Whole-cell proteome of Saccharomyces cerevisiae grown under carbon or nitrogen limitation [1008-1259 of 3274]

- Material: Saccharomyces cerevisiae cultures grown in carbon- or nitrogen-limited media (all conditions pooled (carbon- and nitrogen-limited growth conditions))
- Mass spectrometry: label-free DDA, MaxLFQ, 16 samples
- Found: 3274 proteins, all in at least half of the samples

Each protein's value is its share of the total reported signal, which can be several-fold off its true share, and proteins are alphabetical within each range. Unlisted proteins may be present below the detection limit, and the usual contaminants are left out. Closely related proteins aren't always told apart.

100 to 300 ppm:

- ADP1
- ARC15
- BCH1
- BCY1
- BRE1
- BRX1
- COQ8
- COX13
- CSR1
- CUE5
- DBP5
- DHH1
- ERG25
- EXP1
- GCV2
- GOS1
- HEM1
- HEM12
- NOP7
- PAT1
- PHB2
- PIN3
- PNP1
- PPH22
- PUS1
- RAP1
- RBD2
- RCF2
- RPL15B
- SCC4
- SDS22
- SEC28
- STT3
- UBP14
- UBR1
- YER134C
- YGL117W
- YGR111W
- YKR018C
- YOL057W

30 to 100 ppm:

- ABZ2
- ACL4
- ADI1
- AIM14
- AIM17
- AIM20
- AIM29
- AIM7
- AIM9
- ALD2
- AMD1
- ARC19
- ARC40
- AYR1
- BNA4
- BOL2
- CAB4
- CAF20
- CAK1
- CAR2
- CBF1
- CDC28
- CDC34
- CDC39
- CHO1
- CIC1
- CKB1
- COQ5
- COY1
- CPT1
- CRP1
- CSE1
- CTR9
- CYC3
- CYM1
- CYT1
- DAL3
- DBP3
- DCW1
- DDI1
- DFM1
- DIC1
- DLD1
- DNF1
- DPH2
- DSD1
- DUG2
- EBP2
- EFM4
- EGO2
- ELO1
- ELP2
- EMC1
- EMC2
- EMP24
- EMP70
- END3
- ERG24
- ERG5
- ERG8
- ERP4
- ETT1
- FAP7
- FET5
- GAS3
- GCD7
- GCN3
- GET2
- GET4
- GIM5
- GIR2
- GLO3
- GNA1
- GPH1
- GPP2
- GUT2
- HAS1
- HAT2
- HIS2
- HIS6
- HOC1
- HRB1
- IFA38
- INH1
- IPI3
- ISD11
- KAP120
- LEM3
- LEU9
- LNP1
- LSB3
- LSM2
- LSM3
- LSM4
- MDJ1
- MET5
- MIC10
- MIC19
- MLS1
- MNN1
- MNN2
- MSC7
- MSS51
- MYO2
- NAB2
- NAN1
- NAS6
- NFS1
- NIP7
- NOC2
- NOP12
- NPC2
- NPY1
- NUP145
- NYV1
- OAC1
- PBP1
- PEX13
- PEX19
- PFD1
- PHO11
- PHO8
- PIH1
- PMU1
- PPX1
- PRP40
- PRP43
- PRS4
- PTI1
- QCR6
- RIB4
- RMT2
- RPB3
- RPB7
- RPF2
- RPL39
- RPL9B
- RRP45
- RRP46
- RSC8
- RSP5
- SCD6
- SCW10
- SDH3
- SDS23
- SEC7
- SEC72
- SFB3
- SFH5
- SFT2
- SHR3
- SKI2
- SLA2
- SLY1
- SML1
- SNF1
- SNF4
- SNO1
- SPE2
- SPT16
- SPT5
- SRO7
- SRP54
- SRP68
- STV1
- SUA5
- SUC2
- SWI6
- SWP1
- TAF12
- TAF2
- TIM10
- TIM23
- TOA2
- TPA1
- TPK1
- TRM3
- TRM82
- TSR2
- TWF1
- UBA2
- UFD2
- URH1
- UTP10
- UTP8
- VPS27
- VPS29
- VPS33
- VPS45
- VTC1
- WBP1
- YBL036C
- YBR056W
- YCF1
- YCH1
- YCK2
- YCR043C
- YCR051W
- YGL039W
- YGR054W
- YJL068C
- YMC2
- YMR295C
- YNL108C
- YOR131C
- YOR283W
- YOS9
- YPR172W
- YPT32
- YPT6
- YTA12
- ZRC1